# Transmembrane protein (At2g05310) in Arabidopsis thaliana

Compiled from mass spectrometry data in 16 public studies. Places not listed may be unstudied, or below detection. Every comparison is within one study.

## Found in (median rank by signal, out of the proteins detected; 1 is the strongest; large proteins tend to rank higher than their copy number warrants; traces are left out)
* whole plant  no. 920 of 4600 (3 studies, 620 to 3800)
* seedling  no. 3100 of 5400 (5 studies, 1500 to 4500)
* shoot  no. 3000 of 4500 (2 studies, 2100 to 4000)

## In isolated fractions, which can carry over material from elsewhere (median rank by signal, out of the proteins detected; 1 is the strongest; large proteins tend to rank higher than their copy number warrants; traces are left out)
* leaf, thylakoid BN-PAGE band 2  no. 47 of 440 (1 study)
* leaf, thylakoid BN-PAGE band 1  no. 52 of 460 (1 study)
* shoot, thylakoids  no. 130 of 2600 (1 study)
* leaf, thylakoid membranes  no. 280 of 1600 (2 studies, 220 to 340)

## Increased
* 24 h white light vs 0 h (etiolated) [whole seedlings of Arabidopsis thaliana Col-0 grown 3 days in the dark]: 4.7-fold (n=3)
* 48 h white light vs 0 h (etiolated) [whole seedlings of Arabidopsis thaliana Col-0 grown 3 days in the dark]: 8-fold (n=3)
* 72 h white light vs 0 h (etiolated) [whole seedlings of Arabidopsis thaliana Col-0 grown 3 days in the dark]: 17-fold (n=3)
* 96 h white light vs 0 h (etiolated) [whole seedlings of Arabidopsis thaliana Col-0 grown 3 days in the dark]: 13-fold (n=3)

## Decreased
* pNHP1 line vs wild type [leaves of 28-day-old Arabidopsis thaliana plants]: 2.1-fold (n=3)
* pNHP2 line vs wild type [leaves of 28-day-old Arabidopsis thaliana plants]: 2.1-fold (n=3)
* gun1-101 clpc1 double mutant (20 days) vs wild type (11 days) [seedlings of Arabidopsis thaliana Col-0]: 2-fold (n=3)

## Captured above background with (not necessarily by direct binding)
* SWP73B-YFP pull-down vs YFP-only control [anti-GFP pull-downs from three-week-old Arabidopsis thaliana plants]: 2.2-fold (n=6)